LMTK2 Serine/threonine-protein kinase LMTK2, Homo sapiens

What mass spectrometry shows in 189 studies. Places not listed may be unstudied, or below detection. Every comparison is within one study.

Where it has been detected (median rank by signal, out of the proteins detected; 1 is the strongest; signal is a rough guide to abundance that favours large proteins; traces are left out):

• OCI-AML3 cells [#470 of 4100 (1 study)]
• LNCaP AI cells [#2000 of 6700 (1 study)]
• AsPC-1 cells [#2000 of 5300 (2 studies)]
• blood neutrophils [#1900 of 4300 (3 studies, 1700 to 2400)]
• NCI-H929 cells [#2700 of 8500 (1 study)]
• 22Rv1 cells [#2400 of 6300 (2 studies, 2100 to 2700)]
• liver [#2700 of 6900 (2 studies, 2100 to 3200)]
• ABC-1 cells [#1900 of 3300 (1 study)]
• NB1 cells [#2900 of 6700 (1 study)]
• cardiac organoids [#2900 of 6600 (1 study)]
• HCCLM3 cells [#2800 of 5800 (1 study)]
• glioma stem cells [#3400 of 8500 (2 studies, 2000 to 4900)]
• peripheral blood AML blasts [#2800 of 5500 (1 study)]
• SW1463 cells [#3600 of 8600 (1 study)]
• OE33 cells [#2900 of 5500 (1 study)]
• kidney cortex [#3100 of 6200 (1 study)]
• neutrophils [#2200 of 3200 (3 studies, 1400 to 3100)]
• KM12 cells [#3300 of 6700 (1 study)]
• HEL cells [#3000 of 5500 (1 study)]
• renal proximal tubular epithelial cells [#3300 of 6400 (1 study)]
• JJN-3 cells [#3800 of 8400 (1 study)]
• colon goblet cells [#3400 of 6800 (1 study)]
• MM.1S cells [#3400 of 6900 (2 studies, 3100 to 3700)]
• CD4+CCR6+ T cells [#2900 of 5000 (1 study)]
• peripheral blood leukemia cells [#3100 of 5500 (1 study)]
• kidney [#3400 of 6400 (1 study)]
• renal proximal tubular epithelial cells (Homo sapiens with BK polyomavirus) [#3400 of 6400 (1 study)]
• iPSC-derived retinal pigment epithelium [#3700 of 7600 (1 study)]
• prostate [#2900 of 4700 (2 studies, 1400 to 4400)]
• kidney tubules [#3000 of 5000 (1 study)]
• right atrium [#3100 of 5200 (1 study)]
• Caco-2 cells (Homo sapiens with Severe acute respiratory syndrome coronavirus 2) [#3100 of 5200 (1 study)]
• A549-ACE2 cells [#3400 of 6300 (1 study)]
• COR-L24 cells [#4000 of 8500 (1 study)]
• soleus muscle [#3300 of 5800 (1 study)]
• OV231 cells [#3700 of 7200 (1 study)]
• A549-ACE2 cells (Homo sapiens with Severe acute respiratory syndrome coronavirus 2) [#3500 of 6300 (1 study)]
• SW480 cells [#4000 of 7900 (1 study)]
• Flp-In T-REx 293 cells [#4100 of 8300 (1 study)]
• D283 Med cells [#4400 of 9600 (1 study)]
• HAP1 cells [#3800 of 7100 (3 studies, 3200 to 4500)]
• colorectal tumor [#4100 of 8000 (2 studies, 2400 to 5700)]
• kidney tubulointerstitium [#3800 of 6800 (1 study)]
• organotypic epidermis [#3800 of 6700 (1 study)]
• OVCAR-3 cells [#4000 of 7300 (1 study)]
• SU.86.86 cells [#4100 of 7900 (1 study)]
• induced hepatocytes [#3600 of 5900 (1 study)]
• SW620 cells [#4100 of 7900 (1 study)]
• sperm [#3900 of 6800 (2 studies, 1900 to 5900)]
• A673 cells [#3600 of 5900 (2 studies, 2900 to 4400)]
• Caco-2 cells [#3700 of 6000 (2 studies, 3400 to 3900)]
• PNT1A cells [#3400 of 5300 (1 study)]
• H441 cells [#4200 of 7700 (2 studies, 3900 to 4500)]
• liver metastasis [#4000 of 7000 (1 study)]
• fibroblasts [#3900 of 6800 (1 study)]
• LS180 cells [#5000 of 11000 (1 study)]
• A-498 cells [#4200 of 7400 (1 study)]
• intestinal organoid monolayers (Homo sapiens with microbial community) [#3900 of 6300 (1 study)]
• LS1034 cells [#4300 of 7900 (1 study)]
• MCF7 cells [#4500 of 8400 (4 studies, 4000 to 4900)]
• K562 cells [#4200 of 7400 (6 studies, 2800 to 5200)]
• RC-K8 cells [#4300 of 7800 (1 study)]
• A549 cells (Homo sapiens with Influenza A virus) [#4600 of 8600 (1 study)]
• Merkel cell carcinoma xenograft tumor (Homo sapiens with Mus musculus) [#5100 of 11000 (1 study)]
• proximal tubular epithelial cells [#4000 of 6400 (1 study)]
• PC-3 cells [#4200 of 7100 (2 studies, 2600 to 5800)]
• HFFF2 cells (Homo sapiens with Human betaherpesvirus 5) [#4100 of 6800 (1 study)]
• HepG2 cells [#4500 of 8000 (4 studies, 1600 to 5200)]
• prefrontal cortex [#4800 of 8500 (1 study)]
• lung [#5100 of 9800 (2 studies, 4900 to 5300)]
• Jurkat cells [#4600 of 7700 (1 study)]
• medulloblastoma tumor [#4700 of 8300 (1 study)]
• white matter [#4300 of 6900 (1 study)]
• metastatic pancreatic ductal adenocarcinoma tumor [#4400 of 7000 (1 study)]
• HUVEC [#4200 of 6500 (1 study)]
• fibroblasts (Homo sapiens with Human betaherpesvirus 5) [#4400 of 6900 (1 study)]
• exocrine pancreas parenchyma [#4100 of 5900 (1 study)]
• OCI-Ly1 cells [#4800 of 7900 (1 study)]
• medulloblastoma [#4700 of 7700 (2 studies)]
• VCaP cells [#4500 of 7100 (1 study)]
• transplanted colon organoids [#4400 of 6700 (1 study)]
• patient-derived tumoroids [#4400 of 6600 (1 study)]
• foreskin fibroblasts [#5100 of 9000 (1 study)]
• colorectal cancer organoids [#4300 of 6300 (2 studies)]
• Huh7 cells (Homo sapiens with SARS coronavirus) [#4400 of 6500 (1 study)]
• enteroids [#4300 of 6300 (1 study)]
• jejunal enteroids [#4500 of 6700 (1 study)]
• KBM-7 cells [#4700 of 7500 (1 study)]
• NCI-H660 cells [#5300 of 9500 (1 study)]
• hippocampal graft (Homo sapiens with Mus musculus) [#4800 of 7600 (1 study)]
• Calu-3 cells (Homo sapiens with Severe acute respiratory syndrome coronavirus 2) [#4800 of 7500 (2 studies, 4400 to 5100)]
• Huh7 cells [#4800 of 7600 (5 studies, 4200 to 6500)]
• MDA-MB-468 cells [#5700 of 11000 (1 study)]
• N/TERT-1 keratinocytes [#4600 of 6900 (1 study)]
• iPSC-derived dopaminergic neurons [#5200 of 8800 (1 study)]
• MAST109 cells [#5200 of 8700 (1 study)]
• HEK293 cells [#5300 of 8900 (7 studies, 2500 to 6300)]
• induced neurons [#5100 of 8000 (2 studies, 3600 to 6500)]
• gastric cancer cell lines [#4900 of 7500 (1 study)]
• melanoma cells [#4900 of 7400 (1 study)]
• colon organoids [#4900 of 7500 (1 study)]
• OV81.2 cells [#4800 of 7200 (1 study)]
• GSC456 glioblastoma stem cells [#4800 of 7000 (1 study)]
• induced pluripotent stem cells [#5100 of 8000 (5 studies, 4800 to 5800)]
• TT cells [#5200 of 8100 (1 study)]
• Huh7 cells (Homo sapiens with Severe acute respiratory syndrome coronavirus 2) [#5000 of 7600 (1 study)]
• MDA-MB-231 cells [#5200 of 7900 (2 studies, 4000 to 6300)]
• A549 cells [#4900 of 7100 (2 studies, 4800 to 5000)]
• KCNR cells [#5500 of 8700 (1 study)]
• U2OS cells [#5100 of 7600 (3 studies, 4800 to 5200)]
• NCI-H1568 cells [#5000 of 7200 (1 study)]
• cerebral organoids [#5200 of 7800 (1 study)]
• ARPE-19 cells [#5400 of 8300 (1 study)]
• SH-SY5Y cells [#5800 of 9400 (5 studies, 1300 to 6700)]
• CD4+ T cells [#5300 of 7700 (1 study)]
• Mast97 cells [#5600 of 8700 (1 study)]
• NALM-6 cells [#5500 of 8100 (1 study)]
• embryoid bodies [#5900 of 9500 (1 study)]
• MIA PaCa-2 cells [#5700 of 8600 (1 study)]
• iPSC-derived cardiomyocytes [#6500 of 11000 (1 study)]
• HaCaT cells [#5700 of 8400 (1 study)]
• kidney tubular epithelial cells [#6100 of 9200 (1 study)]
• embryonic stem cells [#6000 of 8900 (3 studies, 4600 to 6200)]
• prostate cancer cells [#6300 of 9600 (1 study)]
• trophectoderm-like cells [#6000 of 8600 (1 study)]
• HCT116 cells [#6200 of 9000 (3 studies, 3800 to 6600)]
• 1321N1 cells [#6800 of 11000 (1 study)]
• A375 cells [#6300 of 9000 (1 study)]
• SK-MEL-28 cells [#7200 of 11000 (1 study)]

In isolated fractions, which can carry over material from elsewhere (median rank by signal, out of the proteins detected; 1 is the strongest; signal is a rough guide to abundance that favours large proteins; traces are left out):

• Jurkat cells, SMA-resistant membranes [#71 of 1500 (1 study)]
• K562 cells, SMA-resistant membranes [#160 of 710 (1 study)]
• angular gyrus, sarkosyl-insoluble fraction [#1800 of 7500 (1 study)]

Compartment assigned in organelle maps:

• plasma membrane [U2OS cells, iNeurons]
• Golgi apparatus, including endosome and lysosome [HCC827 cells, MCF7 cells, U251 cells]

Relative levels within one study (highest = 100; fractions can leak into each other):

• foreskin fibroblasts 100, embryoid bodies 60, embryonic stem cells 34
• COR-L24 cells 100, SU.86.86 cells 84, TT cells 46, KYSE-270 cells 11
• AsPC-1 cells 100, Panc 10.05 cells 14, HPAC cells 7, SW1990 cells 6, down to MIA PaCa-2 cells 1
• fractions of blood plasma: whole 100, extracellular vesicles 56
• fractions of neural stem cells: nucleus 100, whole 32, cytosol 29

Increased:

• 10-week cortical organoids differentiated from human induced pluripotent stem cells vs human induced pluripotent stem cells (UCLiOO017-A-1 line); cortical organoids (IDMA medium) vs undifferentiated iPSCs: 1.9x (n=3)
• cultured human cells (FamC set); Torin plus CK2 inhibitor vs Torin alone: 2.1x (n=4)
• cultured human cells (FamB set); Torin plus CK2 inhibitor vs Torin alone: 2.2x (n=4)
• embryoid bodies differentiated from human HS980 embryonic stem cells vs human HS980 embryonic stem cells; embryoid body differentiation vs undifferentiated stem cells: 1.7x (n=3)
• patient-derived GNS166 glioma stem cells cultured as adherent neural stem cell cultures; 5 µM FRB56 vs untreated: 1.9x (n=4)
• human HEK293T cells; MLN4924 (2 µM, 24 h) vs DMSO: 2.3x (n=3)
• human HEK293T cells; MG132 vs DMSO in complete medium: 2.4x (n=4)
• human HEK293T cells; MLN4924 vs DMSO in complete medium: 2x (n=4)
• human HEK293T cells; MLN4924 vs DMSO in cysteine-free medium: 1.6x (n=4)
• human HFFF-TERT fibroblasts; MG132 (from 2 h after infection) vs no MG132, in vaccinia virus infection at 12 h: 1.8x (n=3)
• human HT-1080 fibrosarcoma cells; elesclomol with CuCl2 vs vehicle (DMSO): 1.5x (n=3)
• induced hepatocytes differentiated from human iPSCs in culture vs human induced pluripotent stem cells; induced hepatocytes vs iPSCs, both control: 2x (n=5)
• human induced pluripotent stem cells 201B7 vs human dermal fibroblasts HDF1388 in culture; iPSC 201B7 vs parental dermal fibroblasts: 1.7x (n=3)
• human Ff-I01 iPSCs differentiated into hepatocyte-like cells in 2D culture; day 7 of differentiation vs day 0 iPSCs: 1.8x (n=3)
• human Ff-I01 iPSCs differentiated into hepatocyte-like cells in 2D culture; day 9 of differentiation vs day 0 iPSCs: 1.6x (n=3)
• human Ff-I01 iPSCs differentiated into hepatocyte-like cells in 2D culture; day 11 of differentiation vs day 0 iPSCs: 1.9x (n=3)
• human Ff-I01 iPSCs differentiated into hepatocyte-like cells in 2D culture; day 13 of differentiation vs day 0 iPSCs: 2.4x (n=3); this study has 2 more such comparisons
• human K029A melanoma cells; chronic BRAF-inhibitor resistant vs parental, both DMSO-treated: 2x (n=3)
• human MCF-7 breast cancer cells; FGF2 (24 h) vs control: 1.9x (n=3)
• human MCF-7 breast cancer cells; FGF4 (24 h) vs control: 1.6x (n=3)
• human NCI-H1944 lung adenocarcinoma cells; IFN-γ (24 h) vs no IFN-γ, both with negative control siRNA: 1.3x (n=3)
• human NCI-H1944 lung adenocarcinoma cells; IFN-γ (48 h) vs no IFN-γ, both with negative control siRNA: 1.4x (n=3)
• human NCI-H1944 lung adenocarcinoma cells; IFN-γ (24 h) vs no IFN-γ, both with PTP4A1 siRNA: 1.3x (n=3)
• human NCI-H1944 lung adenocarcinoma cells; IFN-γ (48 h) vs no IFN-γ, both with PTP4A1 siRNA: 1.4x (n=3)
• human PaTu-8902 pancreatic cancer cells; 5 uM brequinar (7 days) vs DMSO: 1.4x (n=3)
• human PC3 cells; compound T (48 h) vs DMSO: 1.5x (n=3)
• in vitro differentiated human SGBS adipocytes; 10 µM TBBPA vs DMSO (8 days): 2.2x (n=4)
• in vitro differentiated human SGBS adipocytes; 10 µM TBBPS vs DMSO (8 days): 1.7x (n=4)
• in vitro differentiated human SGBS adipocytes; 10 µM TCBPA vs DMSO (8 days): 2.1x (n=4)
• human SH-SY5Y neuroblastoma cells; differentiated vs undifferentiated, wild type: quantified only in Diff WT (n=3)
• human SH-SY5Y neuroblastoma cells; differentiation for 10 days vs undifferentiated, wild type: 1.9x (n=3)
• human SW1222 colorectal cancer cells; acidic pH 6.4 vs pH 7.4, both in hypoxia: 1.6x (n=3)
• human naive pluripotent stem cells differentiated in 2D culture toward trophectoderm; 2% DMSO vs N2B27 medium without DMSO: 1.6x
• human U251 glioblastoma cells under continuous temozolomide treatment; temozolomide for 6 days vs untreated: 1.8x (n=5)
• human U251 glioblastoma cells under continuous temozolomide treatment; temozolomide for 10 days vs untreated: 1.7x (n=5)

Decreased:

• human HEK293T cells; MARCHF6 knockout vs non-targeting control: 1.6x (n=3)
• human Huh7 hepatoma cells; MERS-CoV infection (24 h) vs mock: 1.5x (n=3)
• H9 human embryonic stem cells differentiating into induced neurons by NGN2 induction; day 1 vs day 0 of neuronal differentiation: 1.5x (n=2)
• H9 human embryonic stem cells differentiating into induced neurons by NGN2 induction; day 2 vs day 0 of neuronal differentiation: 2.3x (n=2)
• H9 human embryonic stem cells differentiating into induced neurons by NGN2 induction; day 4 vs day 0 of neuronal differentiation: 2.7x (n=2)
• H9 human embryonic stem cells differentiating into induced neurons by NGN2 induction; day 6 vs day 0 of neuronal differentiation: 3x (n=2); this study has 3 more such comparisons
• human iPSC-derived cells carrying doxycycline-inducible NGN2, cultured feeder-free; day 7 of neuronal induction vs undifferentiated iPSCs: 2.2x (n=3)
• human iPSC-derived cells carrying doxycycline-inducible NGN2, cultured feeder-free; day 14 of neuronal induction vs undifferentiated iPSCs: 2.2x (n=3)
• laser-microdissected inner epidermis (excluding stratum corneum) of human skin biopsies; lesional vs non-lesional skin of psoriasis patients: 1.5x (n=8)
• laser-microdissected inner epidermis (excluding stratum corneum) of human skin biopsies; lesional psoriasis skin vs healthy control skin: 1.9x (n=8)
• human induced pluripotent stem cells differentiated into keratinocytes in culture; passage 0 vs day 17 of differentiation: 1.7x (n=5)
• human KOLF2.1J iPSCs differentiated into neurons in culture; day 3 of neuronal differentiation vs undifferentiated iPSCs: 2.4x (n=5)
• human K029A melanoma cells; pitavastatin plus GGPP vs pitavastatin alone, in BRAF-inhibitor resistant cells: 1.3x (n=3)
• human OCI-AML3 acute myeloid leukemia cells with doxycycline-induced sgRNA expression; ALAS1 sgRNA vs scrambled sgRNA, 6 days after doxycycline: 1.5x (n=4)

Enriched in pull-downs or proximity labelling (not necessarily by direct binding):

• anti-FLAG pull-downs from human Flp-In T-REx HEK293 cells inducibly expressing V5-FLAG-tagged GCase or empty vector; wild-type GCase pull-down vs empty vector control: 8.2x (n=2)
• anti-FLAG pull-downs from human Flp-In T-REx HEK293 cells inducibly expressing V5-FLAG-tagged GCase or empty vector; E326K GCase pull-down vs empty vector control: 9.9x (n=2)
• anti-FLAG pull-downs from human Flp-In T-REx HEK293 cells inducibly expressing V5-FLAG-tagged GCase or empty vector; L444P GCase pull-down vs empty vector control: 8.1x (n=2)
• streptavidin pull-downs from human HEK293T cells; miniTurbo-CSNK1G1 (30 min biotin) vs miniTurbo-V5 alone (60 min biotin): quantified only in CK1γ1 bait (n=3)
• streptavidin pull-downs from human HEK293T cells; miniTurbo-CSNK1G3 (30 min biotin) vs miniTurbo-V5 alone (60 min biotin): quantified only in CK1γ3 bait (n=3)
• anti-FLAG pull-downs from human HEK293T cells; FLAG-USP19 pull-down vs FLAG-MXRA8 pull-down: 2.6x (n=4)
• streptavidin pull-downs from human RPMI8226 cells expressing TurboID-CSN5; TurboID-CSN5 with biotin vs without biotin: quantified only in biotin (n=3)
• APEX2 proximity-labelling streptavidin pull-downs from human U2OS Flp-In T-REx cells expressing mitochondria-anchored FRB-FIS1; APEX2-ULK1-K46I vs APEX2 alone, both tethered to mitochondria: 3x (n=3)

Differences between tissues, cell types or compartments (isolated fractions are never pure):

• Homo sapiens A549 cells; late vs early endosomes, infected without amphotericin B: 1.5x lower (n=3)
• Homo sapiens CD4+ T cells; membrane/organelle fraction vs cytosol, resting cells: 2.1x higher (n=3)
• Homo sapiens; foreskin fibroblasts vs HS980 embryonic stem cells: 2.9x higher (n=3)
• human HEK293T cells expressing cleavable epitope-tagged REEP5; microsomes vs cell lysate: 2x higher (n=3)
• human neural stem cells; nucleus vs whole cell input: 2.8x higher (n=4)
• human neural stem cells; nucleus vs cytosol: 2.9x higher (n=4)

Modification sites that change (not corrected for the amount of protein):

• S1397 phosphorylation (Q8IWU2): human cardiac myocytes (HCM) in culture; 10% serum (10 min) vs untreated: 9.3x lower (n=4)
• S1397 phosphorylation (Q8IWU2): human ML-1 cells; 10% serum (10 min) vs untreated: 35x higher (n=4)
• S1450 phosphorylation (Q8IWU2): human PANC-1 pancreatic carcinoma cells; vvDD-IL2 vaccinia virus infection vs mock: 1.3x higher (n=4)
• S1450 phosphorylation (Q8IWU2): human RC-K8 lymphoma cell clones; ZNF217 knockout vs wild type: 1.9x higher (n=4)
• S559 phosphorylation (Q8IWU2): human HepG2 cells; 10% serum (10 min) vs untreated: 18x lower (n=4)
• S886 phosphorylation (Q8IWU2): human RPE-1 retinal pigment epithelial cells; DYRK1A(WT)-SFB overexpression vs parental: 1.4x higher (n=4)
• S886 phosphorylation (Q8IWU2): human RPE-1 retinal pigment epithelial cells; kinase-dead DYRK1A(K188R)-SFB vs wild-type DYRK1A-SFB overexpression: 1.6x lower (n=4)